## SLC25A11 – Mitochondrial 2-oxoglutarate/malate carrier protein, Bos taurus

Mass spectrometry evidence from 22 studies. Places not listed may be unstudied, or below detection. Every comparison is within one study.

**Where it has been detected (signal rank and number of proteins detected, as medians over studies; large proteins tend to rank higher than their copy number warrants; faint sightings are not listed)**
- cerebral cortex: no. 120 of 1200 (1 study)
- kidney: no. 410 of 5200 (1 study)
- longissimus thoracis muscle: no. 180 of 600 (1 study)
- arcuate nucleus: no. 650 of 4300 (1 study)
- myoblasts: no. 830 of 4800 (1 study)
- anterior pituitary: no. 910 of 3800 (1 study)
- 4-6 cell embryo: no. 710 of 1600 (1 study)
- blastocyst: no. 850 of 2300 (1 study)
- cumulus cells: no. 820 of 2100 (1 study)
- granulosa cells: no. 1100 of 4100 (1 study)
- rumen epithelium: no. 1000 of 3000 (1 study)
- embryo: no. 880 of 1700 (1 study)
- endometrial epithelial cells: no. 940 of 1700 (1 study)
- sperm: no. 1000 of 1700 (3 studies, 770 to 1000)
- 8-12 cell embryo: no. 1100 of 1600 (1 study)
- corpus luteum: no. 1100 of 1700 (1 study)
- MDBK cells: no. 2000 of 3100 (1 study)
- MDBK cells (Bos taurus with Caprine alphaherpesvirus 1): no. 2000 of 3100 (1 study)
- testis: no. 2700 of 4400 (1 study)

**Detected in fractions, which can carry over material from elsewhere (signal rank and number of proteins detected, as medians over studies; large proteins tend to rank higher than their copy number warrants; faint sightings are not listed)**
- heart, mitochondria: no. 89 of 3500 (1 study)
- retinal rod outer segment discs, membranes: no. 45 of 380 (1 study)
- rod outer segments, membranes: no. 270 of 2900 (1 study)

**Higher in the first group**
- primary bovine myoblast lines derived from skeletal muscle and expanded in culture; conventional differentiation medium vs undifferentiated myoblasts in myoblast medium: 1.7x (n=2)